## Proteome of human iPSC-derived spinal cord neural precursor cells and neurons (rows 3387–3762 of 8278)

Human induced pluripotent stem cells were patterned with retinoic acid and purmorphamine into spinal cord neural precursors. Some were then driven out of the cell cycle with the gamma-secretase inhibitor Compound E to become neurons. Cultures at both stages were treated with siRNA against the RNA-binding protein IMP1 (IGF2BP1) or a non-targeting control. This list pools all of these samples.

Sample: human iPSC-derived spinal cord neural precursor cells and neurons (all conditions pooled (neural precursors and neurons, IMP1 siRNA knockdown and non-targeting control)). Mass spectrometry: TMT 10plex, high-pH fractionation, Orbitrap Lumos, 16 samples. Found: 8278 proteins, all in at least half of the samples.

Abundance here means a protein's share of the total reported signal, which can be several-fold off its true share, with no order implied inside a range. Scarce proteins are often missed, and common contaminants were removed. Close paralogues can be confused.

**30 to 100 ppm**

| Gene | Protein name |
| --- | --- |
| AATF | Protein AATF |
| ABRAXAS2 | BRISC complex subunit Abraxas 2 |
| ADA | Adenosine deaminase |
| AGPAT1 | 1-acyl-sn-glycerol-3-phosphate acyltransferase alpha |
| ALG1 | Chitobiosyldiphosphodolichol beta-mannosyltransferase |
| ALG2 | Alpha-1,3/1,6-mannosyltransferase ALG2 |
| ALKBH5 | RNA demethylase ALKBH5 |
| ANO6 | Anoctamin-6 |
| ANO8 | Anoctamin-8 |
| AP2S1 | AP-2 complex subunit sigma |
| APAF1 | Apoptotic protease-activating factor 1 |
| APOOL | MICOS complex subunit MIC27 |
| ARID4A | AT-rich interactive domain-containing protein 4A |
| ARL6IP1 | ADP-ribosylation factor-like protein 6-interacting protein 1 |
| ARMC10 | Armadillo repeat-containing protein 10 |
| AS3MT | Arsenite methyltransferase |
| ASTN2 | Astrotactin-2 |
| ATG16L1 | Autophagy-related protein 16-1 |
| ATL3 | Atlastin-3 |
| ATP1B2 | Sodium/potassium-transporting ATPase subunit beta-2 |
| ATP5F1D | ATP synthase F(1) complex subunit delta, mitochondrial |
| ATP6V1F | V-type proton ATPase subunit F |
| ATP6V1G1 | V-type proton ATPase subunit G 1 |
| ATPAF1 | ATP synthase mitochondrial F1 complex assembly factor 1 |
| B3GAT3 | Galactosylgalactosylxylosylprotein 3-beta-glucuronosyltransferase 3 |
| BABAM2 | BRISC and BRCA1-A complex member 2 |
| BAG5 | BAG family molecular chaperone regulator 5 |
| BLTP1 | Bridge-like lipid transfer protein family member 1 |
| BLTP2 | Bridge-like lipid transfer protein family member 2 |
| BLTP3B | Bridge-like lipid transfer protein family member 3B |
| BRAP | BRCA1-associated protein |
| BRPF1 | Peregrin |
| BYSL | Bystin |
| C11orf54 | Ester hydrolase C11orf54 |
| C11orf68 | UPF0696 protein C11orf68 |
| C2orf49 | Ashwin |
| C8orf82 | UPF0598 protein C8orf82 |
| CA2 | Carbonic anhydrase 2 |
| CAAP1 | Caspase activity and apoptosis inhibitor 1 |
| CACNB1 | Voltage-dependent L-type calcium channel subunit beta-1 |
| CAMKK2 | Calcium/calmodulin-dependent protein kinase kinase 2 |
| CAND2 | Cullin-associated NEDD8-dissociated protein 2 |
| CC2D1A | Coiled-coil and C2 domain-containing protein 1A |
| CCDC25 | Coiled-coil domain-containing protein 25 |
| CCDC51 | Mitochondrial potassium channel |
| CCDC88C | Protein Daple |
| CCS | Copper chaperone for superoxide dismutase |
| CD59 | CD59 glycoprotein |
| CDK5RAP2 | CDK5 regulatory subunit-associated protein 2 |
| CELF2 | CUGBP Elav-like family member 2 |
| CEND1 | Cell cycle exit and neuronal differentiation protein 1 |
| CERS1 | Ceramide synthase 1 |
| CFAP20 | Cilia- and flagella-associated protein 20 |
| CHMP4A | Charged multivesicular body protein 4a |
| CHMP6 | Charged multivesicular body protein 6 |
| CHMP7 | Charged multivesicular body protein 7 |
| CISD1 | CDGSH iron-sulfur domain-containing protein 1 |
| COASY | Bifunctional coenzyme A synthase |
| COG6 | Conserved oligomeric Golgi complex subunit 6 |
| COPS7A | COP9 signalosome complex subunit 7a |
| COX7A2 | Cytochrome c oxidase subunit 7A2, mitochondrial |
| CPNE2 | Copine-2 |
| CRELD2 | Protein disulfide isomerase CRELD2 |
| CSTB | Cystatin-B |
| CSTF2T | Cleavage stimulation factor subunit 2 tau variant |
| CYRIA | CYFIP-related Rac1 interactor A |
| DAPK1 | Death-associated protein kinase 1 |
| DAZAP1 | DAZ-associated protein 1 |
| DCAF13 | DDB1- and CUL4-associated factor 13 |
| DCAF5 | DDB1- and CUL4-associated factor 5 |
| DCK | Deoxycytidine kinase |
| DCP1A | mRNA-decapping enzyme 1A |
| DCP1B | mRNA-decapping enzyme 1B |
| DCTPP1 | dCTP pyrophosphatase 1 |
| DDI2 | Protein DDI1 homolog 2 |
| DDRGK1 | DDRGK domain-containing protein 1 |
| DENND10 | DENN domain-containing protein 10 |
| DHX37 | Probable ATP-dependent RNA helicase DHX37 |
| DMAC2L | ATP synthase subunit s, mitochondrial |
| DNAAF10 | Dynein axonemal assembly factor 10 |
| DNAJB12 | DnaJ homolog subfamily B member 12 |
| DNAJC19 | Mitochondrial import inner membrane translocase subunit TIM14 |
| DPF1 | Zinc finger protein neuro-d4 |
| DPP9 | Dipeptidyl peptidase 9 |
| DSN1 | Kinetochore-associated protein DSN1 homolog |
| DTNA | Dystrobrevin alpha |
| DYNLRB1 | Dynein light chain roadblock-type 1 |
| ECE1 | Endothelin-converting enzyme 1 |
| EED | Polycomb protein EED |
| EIF2B2 | Translation initiation factor eIF2B subunit beta |
| EIF4E2 | Eukaryotic translation initiation factor 4E type 2 |
| EIPR1 | EARP and GARP complex-interacting protein 1 |
| ELAPOR1 | Endosome/lysosome-associated apoptosis and autophagy regulator 1 |
| ELAPOR2 | Endosome/lysosome-associated apoptosis and autophagy regulator family member 2 |
| ENSA | Alpha-endosulfine |
| ENY2 | Transcription and mRNA export factor ENY2 |
| EPHB1 | Ephrin type-B receptor 1 |
| ERCC3 | General transcription and DNA repair factor IIH helicase/translocase subunit XPB |
| ERI3 | ERI1 exoribonuclease 3 |
| ESF1 | ESF1 homolog |
| EXOC6 | Exocyst complex component 6 |
| EXOSC3 | Exosome complex component RRP40 |
| FAHD1 | Oxaloacetate tautomerase FAHD1, mitochondrial |
| FANCI | Fanconi anemia group I protein |
| FBXO22 | F-box only protein 22 |
| FECH | Ferrochelatase, mitochondrial |
| FER | Tyrosine-protein kinase Fer |
| FGF2 | Fibroblast growth factor 2 |
| FLAD1 | FAD synthase |
| FN3KRP | Ketosamine-3-kinase |
| FNBP1 | Formin-binding protein 1 |
| FNBP4 | Formin-binding protein 4 |
| FNDC3B | Fibronectin type III domain-containing protein 3B |
| FNTA | Protein farnesyltransferase/geranylgeranyltransferase type-1 subunit alpha |
| FSTL1 | Follistatin-related protein 1 |
| FUCA1 | Tissue alpha-L-fucosidase |
| FZD3 | Frizzled-3 |
| GAB1 | GRB2-associated-binding protein 1 |
| GADD45GIP1 | Large ribosomal subunit protein mL64 |
| GALNS | N-acetylgalactosamine-6-sulfatase |
| GALNT7 | N-acetylgalactosaminyltransferase 7 |
| GHITM | Growth hormone-inducible transmembrane protein |
| GIT2 | ARF GTPase-activating protein GIT2 |
| GLE1 | mRNA export factor GLE1 |
| GMPPB | Mannose-1-phosphate guanylyltransferase catalytic subunit beta |
| GMPR2 | GMP reductase 2 |
| GNAI1 | Guanine nucleotide-binding protein G(i) subunit alpha-1 |
| GNE | Bifunctional UDP-N-acetylglucosamine 2-epimerase/N-acetylmannosamine kinase |
| GOPC | Golgi-associated PDZ and coiled-coil motif-containing protein |
| GRAMD1A | Protein Aster-A |
| GRAMD4 | GRAM domain-containing protein 4 |
| GRK2 | Beta-adrenergic receptor kinase 1 |
| GRWD1 | Glutamate-rich WD repeat-containing protein 1 |
| GUF1 | Translation factor GUF1, mitochondrial |
| H1-1 | Histone H1.1 |
| H3-3A | Histone H3.3 |
| H3C1 | Histone H3.1 |
| HAT1 | Histone acetyltransferase type B catalytic subunit |
| HCCS | Holocytochrome c-type synthase |
| HEBP1 | Heme-binding protein 1 |
| HINT3 | Adenosine 5'-monophosphoramidase HINT3 |
| HLCS | Biotin--protein ligase |
| HMBS | Porphobilinogen deaminase |
| HMGCR | 3-hydroxy-3-methylglutaryl-coenzyme A reductase |
| HTRA1 | Serine protease HTRA1 |
| IGFBP2 | Insulin-like growth factor-binding protein 2 |
| IGFBP5 | Insulin-like growth factor-binding protein 5 |
| IKBKG | NF-kappa-B essential modulator |
| ING1 | Inhibitor of growth protein 1 |
| ING4 | Inhibitor of growth protein 4 |
| INSR | Insulin receptor |
| INTS14 | Integrator complex subunit 14 |
| ITPA | Inosine triphosphate pyrophosphatase |
| JAG1 | Protein jagged-1 |
| KAT8 | Histone acetyltransferase KAT8 |
| KAZN | Kazrin |
| KDM2A | Lysine-specific demethylase 2A |
| KIAA0513 | Uncharacterized protein KIAA0513 |
| KIAA1549 | UPF0606 protein KIAA1549 |
| KNTC1 | Kinetochore-associated protein 1 |
| KRR1 | KRR1 small subunit processome component homolog |
| KSR1 | Kinase suppressor of Ras 1 |
| L3MBTL3 | Lethal(3)malignant brain tumor-like protein 3 |
| LAMTOR1 | Ragulator complex protein LAMTOR1 |
| LAMTOR5 | Ragulator complex protein LAMTOR5 |
| LIG1 | DNA ligase 1 |
| LIN7A | Protein lin-7 homolog A |
| LMCD1 | LIM and cysteine-rich domains protein 1 |
| LPCAT2 | Lysophosphatidylcholine acyltransferase 2 |
| M6PR | Cation-dependent mannose-6-phosphate receptor |
| MACO1 | Macoilin |
| MAGT1 | Dolichyl-diphosphooligosaccharide--protein glycosyltransferase subunit MAGT1 |
| MAN2B2 | Epididymis-specific alpha-mannosidase |
| MAN2C1 | Alpha-mannosidase 2C1 |
| MAP3K7 | Mitogen-activated protein kinase kinase kinase 7 |
| MAPK8 | Mitogen-activated protein kinase 8 |
| MAST1 | Microtubule-associated serine/threonine-protein kinase 1 |
| MAU2 | MAU2 chromatid cohesion factor homolog |
| MBD3 | Methyl-CpG-binding domain protein 3 |
| MCF2L | Guanine nucleotide exchange factor DBS |
| MCRIP1 | Mapk-regulated corepressor-interacting protein 1 |
| ME1 | NADP-dependent malic enzyme |
| MED1 | Mediator of RNA polymerase II transcription subunit 1 |
| MED8 | Mediator of RNA polymerase II transcription subunit 8 |
| MGST3 | Glutathione S-transferase 3, mitochondrial |
| MIPEP | Mitochondrial intermediate peptidase |
| MLYCD | Malonyl-CoA decarboxylase, mitochondrial |
| MMTAG2 | Multiple myeloma tumor-associated protein 2 |
| MRI1 | Methylthioribose-1-phosphate isomerase |
| MRPL28 | Large ribosomal subunit protein bL28m |
| MRPL49 | Large ribosomal subunit protein mL49 |
| MRPL9 | Large ribosomal subunit protein bL9m |
| MRPS15 | Small ribosomal subunit protein uS15m |
| MRPS2 | Small ribosomal subunit protein uS2m |
| MRPS25 | Small ribosomal subunit protein mS25 |
| MRPS30 | Large ribosomal subunit protein mL65 |
| MRPS7 | Small ribosomal subunit protein uS7m |
| MTHFR | Methylenetetrahydrofolate reductase (NADPH) |
| MTMR3 | Phosphatidylinositol-3,5-bisphosphate 3-phosphatase MTMR3 |
| MTMR9 | Myotubularin-related protein 9 |
| MTX1 | Metaxin-1 |
| MTX2 | Metaxin-2 |
| MTX3 | Metaxin-3 |
| NAA25 | N-alpha-acetyltransferase 25, NatB auxiliary subunit |
| NCBP2 | Nuclear cap-binding protein subunit 2 |
| NCK1 | SH2/SH3 adapter protein NCK1 |
| NDUFA13 | NADH dehydrogenase [ubiquinone] 1 alpha subcomplex subunit 13 |
| NDUFA2 | NADH dehydrogenase [ubiquinone] 1 alpha subcomplex subunit 2 |
| NDUFA7 | NADH dehydrogenase [ubiquinone] 1 alpha subcomplex subunit 7 |
| NDUFB11 | NADH dehydrogenase [ubiquinone] 1 beta subcomplex subunit 11, mitochondrial |
| NDUFB3 | NADH dehydrogenase [ubiquinone] 1 beta subcomplex subunit 3 |
| NDUFB7 | NADH dehydrogenase [ubiquinone] 1 beta subcomplex subunit 7 |
| NDUFB9 | NADH dehydrogenase [ubiquinone] 1 beta subcomplex subunit 9 |
| NDUFS5 | NADH dehydrogenase [ubiquinone] iron-sulfur protein 5 |
| NDUFS7 | NADH dehydrogenase [ubiquinone] iron-sulfur protein 7, mitochondrial |
| NGLY1 | Peptide-N(4)-(N-acetyl-beta-glucosaminyl)asparagine amidase |
| NLGN2 | Neuroligin-2 |
| NLGN4X | Neuroligin-4, X-linked |
| NME7 | Nucleoside diphosphate kinase homolog 7 |
| NOL4L | Nucleolar protein 4-like |
| NOP14 | Nucleolar protein 14 |
| NOSIP | Nitric oxide synthase-interacting protein |
| NOTCH1 | Neurogenic locus notch homolog protein 1 |
| NPC1 | NPC intracellular cholesterol transporter 1 |
| NRDE2 | Nuclear exosome regulator NRDE2 |
| NSRP1 | Nuclear speckle splicing regulatory protein 1 |
| NUB1 | NEDD8 ultimate buster 1 |
| NUDCD2 | NudC domain-containing protein 2 |
| NUDT2 | Bis(5'-nucleosyl)-tetraphosphatase [asymmetrical] |
| NVL | Nuclear valosin-containing protein-like |
| OCIAD2 | OCIA domain-containing protein 2 |
| OGFR | Opioid growth factor receptor |
| OSBPL11 | Oxysterol-binding protein-related protein 11 |
| OSBPL1A | Oxysterol-binding protein-related protein 1 |
| OSBPL5 | Oxysterol-binding protein-related protein 5 |
| OSGEP | tRNA N6-adenosine threonylcarbamoyltransferase |
| OTULIN | Ubiquitin thioesterase otulin |
| OXA1L | Mitochondrial inner membrane protein OXA1L |
| P4HTM | Transmembrane prolyl 4-hydroxylase |
| PAAF1 | Proteasomal ATPase-associated factor 1 |
| PACS2 | Phosphofurin acidic cluster sorting protein 2 |
| PALM2AKAP2 | PALM2-AKAP2 fusion protein |
| PANX1 | Pannexin-1 |
| PARD3 | Partitioning defective 3 homolog |
| PARP2 | Poly [ADP-ribose] polymerase 2 |
| PARS2 | Probable proline--tRNA ligase, mitochondrial |
| PATZ1 | POZ-, AT hook-, and zinc finger-containing protein 1 |
| PCDH7 | Protocadherin-7 |
| PDE10A | cAMP and cAMP-inhibited cGMP 3',5'-cyclic phosphodiesterase 10A |
| PDGFRB | Platelet-derived growth factor receptor beta |
| PDLIM5 | PDZ and LIM domain protein 5 |
| PIP4K2C | Phosphatidylinositol 5-phosphate 4-kinase type-2 gamma |
| PIP4P1 | Type 1 phosphatidylinositol 4,5-bisphosphate 4-phosphatase |
| PIP5K1C | Phosphatidylinositol 4-phosphate 5-kinase type-1 gamma |
| PITHD1 | PITH domain-containing protein 1 |
| PITPNC1 | Cytoplasmic phosphatidylinositol transfer protein 1 |
| PITPNM1 | Membrane-associated phosphatidylinositol transfer protein 1 |
| PLCB1 | 1-phosphatidylinositol 4,5-bisphosphate phosphodiesterase beta-1 |
| PLEKHO1 | Pleckstrin homology domain-containing family O member 1 |
| PODXL | Podocalyxin |
| PPFIBP1 | Liprin-beta-1 |
| PPM1L | Protein phosphatase 1L |
| PPOX | Protoporphyrinogen oxidase |
| PPP2CA | Serine/threonine-protein phosphatase 2A catalytic subunit alpha isoform |
| PPP2R5B | Serine/threonine-protein phosphatase 2A 56 kDa regulatory subunit beta isoform |
| PPP2R5C | Serine/threonine-protein phosphatase 2A 56 kDa regulatory subunit gamma isoform |
| PPP3CB | Serine/threonine-protein phosphatase 2B catalytic subunit beta isoform |
| PPP4C | Serine/threonine-protein phosphatase 4 catalytic subunit |
| PPP6R1 | Serine/threonine-protein phosphatase 6 regulatory subunit 1 |
| PRKCI | Protein kinase C iota type |
| PROM1 | Prominin-1 |
| PRPF40B | Pre-mRNA-processing factor 40 homolog B |
| PRUNE1 | Exopolyphosphatase PRUNE1 |
| PTPN2 | Tyrosine-protein phosphatase non-receptor type 2 |
| PURA | Transcriptional activator protein Pur-alpha |
| PUS7 | Pseudouridylate synthase 7 homolog |
| PYCR2 | Pyrroline-5-carboxylate reductase 2 |
| QSOX2 | Sulfhydryl oxidase 2 |
| RAB30 | Ras-related protein Rab-30 |
| RAB6A | Ras-related protein Rab-6A |
| RAB6B | Ras-related protein Rab-6B |
| RAD23A | UV excision repair protein RAD23 homolog A |
| RALYL | RNA-binding Raly-like protein |
| RAPGEF1 | Rap guanine nucleotide exchange factor 1 |
| RARS2 | Probable arginine--tRNA ligase, mitochondrial |
| RFX3 | Transcription factor RFX3 |
| RHOB | Rho-related GTP-binding protein RhoB |
| RHOG | Rho-related GTP-binding protein RhoG |
| RHPN2 | Rhophilin-2 |
| RICTOR | Rapamycin-insensitive companion of mTOR |
| RIDA | 2-iminobutanoate/2-iminopropanoate deaminase |
| RIMOC1 | RAB7A-interacting MON1-CCZ1 complex subunit 1 |
| RMC1 | Regulator of MON1-CCZ1 complex |
| RNF2 | E3 ubiquitin-protein ligase RING2 |
| RPA3 | Replication protein A 14 kDa subunit |
| RPAP1 | RNA polymerase II-associated protein 1 |
| RPL36 | Large ribosomal subunit protein eL36 |
| RPL36A | Large ribosomal subunit protein eL42 |
| RPS26 | Small ribosomal subunit protein eS26 |
| RSRC1 | Serine/Arginine-related protein 53 |
| SALL2 | Sal-like protein 2 |
| SAP130 | Histone deacetylase complex subunit SAP130 |
| SC5D | Lathosterol oxidase |
| SCAMP4 | Secretory carrier-associated membrane protein 4 |
| SCPEP1 | Retinoid-inducible serine carboxypeptidase |
| SDAD1 | Protein SDA1 homolog |
| SDC3 | Syndecan-3 |
| SDCBP | Syntenin-1 |
| SDR39U1 | Epimerase family protein SDR39U1 |
| SEC61A1 | Protein transport protein Sec61 subunit alpha isoform 1 |
| SEMA4C | Semaphorin-4C |
| SENP7 | Sentrin-specific protease 7 |
| SETMAR | Histone-lysine N-methyltransferase SETMAR |
| SHANK2 | SH3 and multiple ankyrin repeat domains protein 2 |
| SIRT1 | NAD-dependent protein deacetylase sirtuin-1 |
| SLC2A1 | Solute carrier family 2, facilitated glucose transporter member 1 |
| SLC35A4 | SLC35A4 upstream open reading frame protein |
| SMARCA2 | SWI/SNF-related matrix-associated actin-dependent regulator of chromatin subfamily A member 2 |
| SNRPB | Small nuclear ribonucleoprotein-associated proteins B and B' |
| SNRPD1 | Small nuclear ribonucleoprotein Sm D1 |
| SORL1 | Sortilin-related receptor |
| SRSF10 | Serine/arginine-rich splicing factor 10 |
| SSR3 | Translocon-associated protein subunit gamma |
| STMN3 | Stathmin-3 |
| SUMO1 | Small ubiquitin-related modifier 1 |
| SYVN1 | E3 ubiquitin-protein ligase synoviolin |
| TAF2 | Transcription initiation factor TFIID subunit 2 |
| TAGLN | Transgelin |
| TBCK | TBC domain-containing protein kinase-like protein |
| TBK1 | Serine/threonine-protein kinase TBK1 |
| TBPL1 | TATA box-binding protein-like 1 |
| TGFBRAP1 | Transforming growth factor-beta receptor-associated protein 1 |
| THOC6 | THO complex subunit 6 |
| TIAL1 | Nucleolysin TIAR |
| TIGAR | Fructose-2,6-bisphosphatase TIGAR |
| TM7SF2 | Delta(14)-sterol reductase TM7SF2 |
| TMA7 | Translation machinery-associated protein 7 |
| TMED4 | Transmembrane emp24 domain-containing protein 4 |
| TMEM109 | Voltage-gated monoatomic cation channel TMEM109 |
| TMEM205 | Transmembrane protein 205 |
| TMEM68 | DGAT1/2-independent enzyme synthesizing storage lipids |
| TMSB10 | Thymosin beta-10 |
| TMX2 | Thioredoxin-related transmembrane protein 2 |
| TP53I3 | Quinone oxidoreductase PIG3 |
| TP53RK | EKC/KEOPS complex subunit TP53RK |
| TRAF2 | TNF receptor-associated factor 2 |
| TRAPPC10 | Trafficking protein particle complex subunit 10 |
| TRAPPC11 | Trafficking protein particle complex subunit 11 |
| TRIM27 | Zinc finger protein RFP |
| TRIP13 | Pachytene checkpoint protein 2 homolog |
| TRIP4 | Activating signal cointegrator 1 |
| TRMT6 | tRNA (adenine(58)-N(1))-methyltransferase non-catalytic subunit TRM6 |
| TRUB1 | Pseudouridylate synthase TRUB1 |
| TSPAN6 | Tetraspanin-6 |
| UBE2H | Ubiquitin-conjugating enzyme E2 H |
| UBL4A | Ubiquitin-like protein 4A |
| UBQLN2 | Ubiquilin-2 |
| UFM1 | Ubiquitin-fold modifier 1 |
| UHRF2 | E3 ubiquitin-protein ligase UHRF2 |
| UROD | Uroporphyrinogen decarboxylase |
| UTP18 | U3 small nucleolar RNA-associated protein 18 homolog |
| WASF2 | Actin-binding protein WASF2 |
| WDR46 | WD repeat-containing protein 46 |
| WIPI2 | WD repeat domain phosphoinositide-interacting protein 2 |
| WLS | Protein wntless homolog |
| XPO4 | Exportin-4 |
| ZEB1 | Zinc finger E-box-binding homeobox 1 |
| ZFP91 | E3 ubiquitin-protein ligase ZFP91 |
| ZFYVE1 | Zinc finger FYVE domain-containing protein 1 |
| ZFYVE16 | Zinc finger FYVE domain-containing protein 16 |
| ZMIZ1 | Zinc finger MIZ domain-containing protein 1 |
| ZNF207 | BUB3-interacting and GLEBS motif-containing protein ZNF207 |
| ZNF521 | Zinc finger protein 521 |
| ZNF622 | Cytoplasmic 60S subunit biogenesis factor ZNF622 |
| ZNF687 | Zinc finger protein 687 |
| ZYG11B | Protein zyg-11 homolog B |